## Cfap119 (Cilia- and flagella-associated protein 119) in Mus musculus

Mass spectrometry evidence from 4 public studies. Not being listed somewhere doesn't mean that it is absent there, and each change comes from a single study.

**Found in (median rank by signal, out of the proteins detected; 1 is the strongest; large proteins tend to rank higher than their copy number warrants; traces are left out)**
- sperm; rank 2600 of 4600 (2 studies, 2300 to 2800)
- round spermatids; rank 4100 of 7000 (1 study)
- embryonic stem cells; rank 4800 of 7200 (1 study)